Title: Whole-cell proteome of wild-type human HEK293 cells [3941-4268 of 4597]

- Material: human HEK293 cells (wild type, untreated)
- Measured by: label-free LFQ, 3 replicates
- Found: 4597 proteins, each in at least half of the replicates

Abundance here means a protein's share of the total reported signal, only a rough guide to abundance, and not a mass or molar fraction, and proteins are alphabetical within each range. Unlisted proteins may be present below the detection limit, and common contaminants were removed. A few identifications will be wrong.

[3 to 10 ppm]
Gene	Protein name
ABCB1	ATP-dependent translocase ABCB1
ABRAXAS2	BRISC complex subunit Abraxas 2
ACBD7	Acyl-CoA-binding domain-containing protein 7
ACP2	Lysosomal acid phosphatase
ACY1	Aminoacylase-1
ADAM15	Disintegrin and metalloproteinase domain-containing protein 15
AGFG1	Arf-GAP domain and FG repeat-containing protein 1
AGPAT1	1-acyl-sn-glycerol-3-phosphate acyltransferase alpha
AGTPBP1	Cytosolic carboxypeptidase 1
AKAP17A	A-kinase anchor protein 17A
ALG2	Alpha-1,3/1,6-mannosyltransferase ALG2
ANKMY2	Ankyrin repeat and MYND domain-containing protein 2
ANKRD10	Ankyrin repeat domain-containing protein 10
ANKZF1	tRNA endonuclease ANKZF1
ARID4B	AT-rich interactive domain-containing protein 4B
ASMTL	Probable bifunctional dTTP/UTP pyrophosphatase/methyltransferase protein
ASPM	Abnormal spindle-like microcephaly-associated protein
ATF7	Cyclic AMP-dependent transcription factor ATF-7
ATF7IP	Activating transcription factor 7-interacting protein 1
ATG7	Ubiquitin-like modifier-activating enzyme ATG7
ATP2B4	Plasma membrane calcium-transporting ATPase 4
ATPAF2	ATP synthase mitochondrial F1 complex assembly factor 2
ATXN3	Ataxin-3
AURKA	Aurora kinase A
BAG4	BAG family molecular chaperone regulator 4
BCL2L13	Bcl-2-like protein 13
BCOR	BCL-6 corepressor
BET1	BET1 homolog
BIRC5	Baculoviral IAP repeat-containing protein 5
BLOC1S1	Biogenesis of lysosome-related organelles complex 1 subunit 1
BLTP3B	Bridge-like lipid transfer protein family member 3B
BORCS6	BLOC-1-related complex subunit 6
BRD1	Bromodomain-containing protein 1
BUB1	Mitotic checkpoint serine/threonine-protein kinase BUB1
C1orf122	Uncharacterized protein C1orf122
CAMK2B	Calcium/calmodulin-dependent protein kinase type II subunit beta
CAMSAP3	Calmodulin-regulated spectrin-associated protein 3
CBX8	Chromobox protein homolog 8
CCDC138	Coiled-coil domain-containing protein 138
CCDC85C	Coiled-coil domain-containing protein 85C
CCNDBP1	Cyclin-D1-binding protein 1
CD320	CD320 antigen
CDC25C	M-phase inducer phosphatase 3
CDIPT	CDP-diacylglycerol--inositol 3-phosphatidyltransferase
CDK16	Cyclin-dependent kinase 16
CDK5RAP1	Mitochondrial tRNA methylthiotransferase CDK5RAP1
CENPB	Major centromere autoantigen B
CENPE	Centromere-associated protein E
CENPK	Centromere protein K
CHCHD5	Coiled-coil-helix-coiled-coil-helix domain-containing protein 5
CHEK1	Serine/threonine-protein kinase Chk1
CHEK2	Serine/threonine-protein kinase Chk2
CHML	Rab proteins geranylgeranyltransferase component A 2
CHMP2B	Charged multivesicular body protein 2b
CHMP3	Charged multivesicular body protein 3
CHURC1	Protein Churchill
CINP	Cyclin-dependent kinase 2-interacting protein
CLCC1	Chloride channel CLIC-like protein 1
CNOT6L	CCR4-NOT transcription complex subunit 6-like
COG3	Conserved oligomeric Golgi complex subunit 3
COMTD1	Catechol O-methyltransferase domain-containing protein 1
COQ9	Ubiquinone biosynthesis protein COQ9, mitochondrial
CPPED1	Serine/threonine-protein phosphatase CPPED1
CSTF2T	Cleavage stimulation factor subunit 2 tau variant
CTNNA2	Catenin alpha-2
CTSL	Procathepsin L
CTU2	Cytoplasmic tRNA 2-thiolation protein 2
CWC22	Pre-mRNA-splicing factor CWC22 homolog
CXADR	Coxsackievirus and adenovirus receptor
CXXC1	CXXC-type zinc finger protein 1
DCAKD	Dephospho-CoA kinase domain-containing protein
DCLK1	Serine/threonine-protein kinase DCLK1
DDHD2	Triacylglycerol hydrolase DDHD2
DDX28	Probable ATP-dependent RNA helicase DDX28
DHRS4	Dehydrogenase/reductase SDR family member 4
DIAPH2	Protein diaphanous homolog 2
DIPK2A	Divergent protein kinase domain 2A
DNAJB6	DnaJ homolog subfamily B member 6
DNAJC1	DnaJ homolog subfamily C member 1
DOLPP1	Dolichyldiphosphatase 1
DOP1B	Protein DOP1B
DPM3	Dolichol-phosphate mannosyltransferase subunit 3
DPP8	Dipeptidyl peptidase 8
DYNLT3	Dynein light chain Tctex-type 3
DYRK1A/DYRK1B	Dual specificity tyrosine-phosphorylation-regulated kinase 1A
ELP5	Elongator complex protein 5
EMC10	ER membrane protein complex subunit 10
EPS8	Epidermal growth factor receptor kinase substrate 8
ERICH1	Glutamate-rich protein 1
ERLEC1	Endoplasmic reticulum lectin 1
ESS2	Splicing factor ESS-2 homolog
FAM107B	Protein FAM107B
FARP2	FERM, ARHGEF and pleckstrin domain-containing protein 2
FARS2	Phenylalanine--tRNA ligase, mitochondrial
FHIP2A	FHF complex subunit HOOK interacting protein 2A
FKBP15	FK506-binding protein 15
FNBP1	Formin-binding protein 1
FOCAD	Focadhesin
FOXC1	Forkhead box protein C1
FOXRED1	FAD-dependent oxidoreductase domain-containing protein 1
FTH1	Ferritin heavy chain
FTL	Ferritin light chain
GALNT3	Polypeptide N-acetylgalactosaminyltransferase 3
GBA1	Lysosomal acid glucosylceramidase
GEMIN8	Gem-associated protein 8
GGCX	Vitamin K-dependent gamma-carboxylase
GIT2	ARF GTPase-activating protein GIT2
GNPDA2	Glucosamine-6-phosphate deaminase 2
GPX4	Phospholipid hydroperoxide glutathione peroxidase GPX4
GSN	Gelsolin
GTF2E1	General transcription factor IIE subunit 1
GTF2H1	General transcription factor IIH subunit 1
GTF2H4	General transcription factor IIH subunit 4
HAUS2	HAUS augmin-like complex subunit 2
HDHD3	Haloacid dehalogenase-like hydrolase domain-containing protein 3
HEATR6	HEAT repeat-containing protein 6
HELZ	Probable helicase with zinc finger domain
HMCES	Abasic site processing protein HMCES
HOMER1	Homer protein homolog 1
HPCAL1/HPCA	Hippocalcin-like protein 1
HSD17B7	3-keto-steroid reductase/17-beta-hydroxysteroid dehydrogenase 7
HSPA13	Heat shock 70 kDa protein 13
INTS1	Integrator complex subunit 1
INTS11	Integrator complex subunit 11
INTS2	Integrator complex subunit 2
INTS4	Integrator complex subunit 4
IP6K1	Inositol hexakisphosphate kinase 1
IRF3	Interferon regulatory factor 3
ISCU	Iron-sulfur cluster assembly enzyme ISCU
ITGAV	Integrin alpha-V
ITM2B	Integral membrane protein 2B
ITPR2	Inositol 1,4,5-trisphosphate-gated calcium channel ITPR2
JUN	Transcription factor Jun
KCMF1	E3 ubiquitin-protein ligase KCMF1
KIF20B	Kinesin-like protein KIF20B
KPNA5	Importin subunit alpha-6
LIMD1	LIM domain-containing protein 1
LIPA	Lysosomal acid lipase/cholesteryl ester hydrolase
LNPK	Endoplasmic reticulum junction formation protein lunapark
LPCAT3	Lysophospholipid acyltransferase 5
LPGAT1	Acyl-CoA:lysophosphatidylglycerol acyltransferase 1
LRCH1	Leucine-rich repeat and calponin homology domain-containing protein 1
LRCH2	Leucine-rich repeat and calponin homology domain-containing protein 2
MAD2L2	Mitotic spindle assembly checkpoint protein MAD2B
MAN1A1	Mannosyl-oligosaccharide 1,2-alpha-mannosidase IA
MAN2A1	Alpha-mannosidase 2
MAP3K20	Mitogen-activated protein kinase kinase kinase 20
MAPK13	Mitogen-activated protein kinase 13
MARCHF5	E3 ubiquitin-protein ligase MARCHF5
MARS2	Methionine--tRNA ligase, mitochondrial
MAU2	MAU2 chromatid cohesion factor homolog
MAX	Protein max
MBD2	Methyl-CpG-binding domain protein 2
MCM10	Protein MCM10 homolog
MDP1	Magnesium-dependent phosphatase 1
MED10	Mediator of RNA polymerase II transcription subunit 10
MED16	Mediator of RNA polymerase II transcription subunit 16
MED18	Mediator of RNA polymerase II transcription subunit 18
MED9	Mediator of RNA polymerase II transcription subunit 9
MEN1	Menin
METTL5	rRNA N(6)-adenosine-methyltransferase METTL5
MFAP3/MFAP3L	Microfibril-associated glycoprotein 3
MGMT	Methylated-DNA--protein-cysteine methyltransferase
MICALL1	MICAL-like protein 1
MICU1	Calcium uptake protein 1, mitochondrial
MMACHC	Cyanocobalamin reductase / alkylcobalamin dealkylase
MPHOSPH8	M-phase phosphoprotein 8
MPP7	MAGUK p55 subfamily member 7
MRPL18	Large ribosomal subunit protein uL18m
MRPL34	Large ribosomal subunit protein bL34m
MRPS18C	Small ribosomal subunit protein bS18m
MRPS21	Small ribosomal subunit protein bS21m
MSMO1	Methylsterol monooxygenase 1
MTARC2	Mitochondrial amidoxime reducing component 2
MTERF3	Transcription termination factor 3, mitochondrial
MTFP1	Mitochondrial fission process protein 1
MTG1	Mitochondrial ribosome-associated GTPase 1
MTMR2	Phosphatidylinositol-3,5-bisphosphate 3-phosphatase MTMR2
MVD	Diphosphomevalonate decarboxylase
NAT1	Arylamine N-acetyltransferase 1
NCKIPSD	NCK-interacting protein with SH3 domain
NDE1	Nuclear distribution protein nudE homolog 1
NDUFA7	NADH dehydrogenase [ubiquinone] 1 alpha subcomplex subunit 7
NEURL4	Neuralized-like protein 4
NFIC	Nuclear factor 1 C-type
NFYA	Nuclear transcription factor Y subunit alpha
NMT2	Glycylpeptide N-tetradecanoyltransferase 2
NOPCHAP1	NOP protein chaperone 1
NRF1	Nuclear respiratory factor 1
NSUN4	5-cytosine rRNA methyltransferase NSUN4
NUMB	Protein numb homolog
ODR4	Protein odr-4 homolog
OSBPL3	Oxysterol-binding protein-related protein 3
PANK2	Pantothenate kinase 2, mitochondrial
PARP2	Poly [ADP-ribose] polymerase 2
PARVA	Alpha-parvin
PAXX	Protein PAXX
PBX2	Pre-B-cell leukemia transcription factor 2
PCCB	Propionyl-CoA carboxylase beta chain, mitochondrial
PCGF6	Polycomb group RING finger protein 6
PDE6D	Retinal rod rhodopsin-sensitive cGMP 3',5'-cyclic phosphodiesterase subunit delta
PDIA5	Protein disulfide-isomerase A5
PGM2L1	Glucose 1,6-bisphosphate synthase
PIK3R2	Phosphatidylinositol 3-kinase regulatory subunit beta
PKMYT1	Membrane-associated tyrosine- and threonine-specific cdc2-inhibitory kinase
POGLUT1	Protein O-glucosyltransferase 1
POLR3K	DNA-directed RNA polymerase III subunit RPC10
POM121C/POM121B	Nuclear envelope pore membrane protein POM 121C
POU2F1/POU2F3/POU2F2	POU domain, class 2, transcription factor 1
PPFIBP1	Liprin-beta-1
PPP2R5A	Serine/threonine-protein phosphatase 2A 56 kDa regulatory subunit alpha isoform
PRKD2	Serine/threonine-protein kinase D2
PRPF18	Pre-mRNA-splicing factor 18
PTGR2	Prostaglandin reductase 2
PTK2	Focal adhesion kinase 1
PTOV1	Prostate tumor-overexpressed gene 1 protein
PTTG1IP	Pituitary tumor-transforming gene 1 protein-interacting protein
PXN	Paxillin
QDPR	Dihydropteridine reductase
QPCTL	Glutaminyl-peptide cyclotransferase-like protein
QPRT	Nicotinate-nucleotide pyrophosphorylase [carboxylating]
RAB38	Ras-related protein Rab-38
RABEPK	Rab9 effector protein with kelch motifs
RANGRF	Ran guanine nucleotide release factor
RASA1	Ras GTPase-activating protein 1
RAVER2	Ribonucleoprotein PTB-binding 2
RBM15B	Putative RNA-binding protein 15B
RBM38/RBM24	RNA-binding protein 38
RBMXL1	RNA binding motif protein, X-linked-like-1
RBPJ	Recombining binding protein suppressor of hairless
RCC1L	RCC1-like G exchanging factor-like protein
REPIN1	DNA-binding protein REPIN1
RETREG3	Reticulophagy regulator 3
RFTN1	Raftlin
RHOB	Rho-related GTP-binding protein RhoB
RICTOR	Rapamycin-insensitive companion of mTOR
RILPL1	RILP-like protein 1
RNF113A	E3 ubiquitin-protein ligase RNF113A
RNF181	E3 ubiquitin-protein ligase RNF181
RNF187	E3 ubiquitin-protein ligase RNF187
RPL26L1	Ribosomal protein uL24-like
RPS19BP1	Active regulator of SIRT1
RRM2B	Ribonucleoside-diphosphate reductase subunit M2 B
RTF2	Replication termination factor 2
SAC3D1	SAC3 domain-containing protein 1
SAMD1	Sterile alpha motif domain-containing protein 1
SAP130	Histone deacetylase complex subunit SAP130
SAPCD2	Suppressor APC domain-containing protein 2
SCFD2	Sec1 family domain-containing protein 2
SDR39U1	Epimerase family protein SDR39U1
SDSL	Serine dehydratase-like
SEC61G	Protein transport protein Sec61 subunit gamma
SEPTIN3	Neuronal-specific septin-3
SGF29	SAGA-associated factor 29
SH2D4A	SH2 domain-containing protein 4A
SH3GL2	Endophilin-A1
SIL1	Nucleotide exchange factor SIL1
SINHCAF	SIN3-HDAC complex-associated factor
SKA1	SKA complex subunit 1
SLC25A15	Mitochondrial ornithine transporter 1
SLC5A6	Sodium-dependent multivitamin transporter
SMAD3	Mothers against decapentaplegic homolog 3
SMARCA2	SWI/SNF-related matrix-associated actin-dependent regulator of chromatin subfamily A member 2
SMC5	Structural maintenance of chromosomes protein 5
SMG5	Nonsense-mediated mRNA decay factor SMG5
SMG7	Nonsense-mediated mRNA decay factor SMG7
SNF8	Vacuolar-sorting protein SNF8
SNRNP27	U4/U6.U5 small nuclear ribonucleoprotein 27 kDa protein
SOD2	Superoxide dismutase [Mn], mitochondrial
SPATS2	Spermatogenesis-associated serine-rich protein 2
SPDL1	Protein Spindly
SPECC1	Cytospin-B
SPECC1L	Cytospin-A
SPINT2	Kunitz-type protease inhibitor 2
SPPL2A	Signal peptide peptidase-like 2A
SRBD1	S1 RNA-binding domain-containing protein 1
SRC	Proto-oncogene tyrosine-protein kinase Src
STEEP1	STING ER exit protein
STK3	Serine/threonine-protein kinase 3
STK38	Serine/threonine-protein kinase 38
STXBP4	Syntaxin-binding protein 4
SYF2	Pre-mRNA-splicing factor SYF2
TARBP2	RISC-loading complex subunit TARBP2
TBC1D23	TBC1 domain family member 23
TBC1D5	TBC1 domain family member 5
TCF20	Transcription factor 20
TDP1	Tyrosyl-DNA phosphodiesterase 1
TDP2	Tyrosyl-DNA phosphodiesterase 2
TEX264	Testis-expressed protein 264
THEM4	Acyl-coenzyme A thioesterase THEM4
THNSL1	Threonine synthase-like 1
TIMM29	Mitochondrial import inner membrane translocase subunit Tim29
TLK2	Serine/threonine-protein kinase tousled-like 2
TMEM209	Transmembrane protein 209
TMEM263	Transmembrane protein 263
TMEM87A	Transmembrane protein 87A
TNIK	TRAF2 and NCK-interacting protein kinase
TOM1L1	TOM1-like protein 1
TRAM1	Translocating chain-associated membrane protein 1
TRAPPC11	Trafficking protein particle complex subunit 11
TRIM11	E3 ubiquitin-protein ligase TRIM11
TSEN54	tRNA-splicing endonuclease subunit Sen54
TXNL4B	Thioredoxin-like protein 4B
UBXN4	UBX domain-containing protein 4
UGGT2	UDP-glucose:glycoprotein glucosyltransferase 2
URGCP	Up-regulator of cell proliferation
USP33	Ubiquitin carboxyl-terminal hydrolase 33
VAV2	Guanine nucleotide exchange factor VAV2
VPS13C	Intermembrane lipid transfer protein VPS13C
VPS26C	Vacuolar protein sorting-associated protein 26C
VRK3	Serine/threonine-protein kinase VRK3
WASHC4	WASH complex subunit 4
WBP4	WW domain-binding protein 4
WDR76	WD repeat-containing protein 76
XPC	DNA repair protein complementing XP-C cells
XPO6	Exportin-6
YTHDF1	YTH domain-containing family protein 1
ZCCHC17	Zinc finger CCHC domain-containing protein 17
ZFAND1	AN1-type zinc finger protein 1
ZFAND6	AN1-type zinc finger protein 6
ZFP36L2	mRNA decay activator protein ZFP36L2
ZMIZ2	Zinc finger MIZ domain-containing protein 2
ZMYM4	Zinc finger MYM-type protein 4
ZNF24	Zinc finger protein 24
ZNF330	Zinc finger protein 330
ZNF384	Zinc finger protein 384
ZSWIM8	Zinc finger SWIM domain-containing protein 8
ZWINT	Outer kinetochore KNL1 complex subunit ZWINT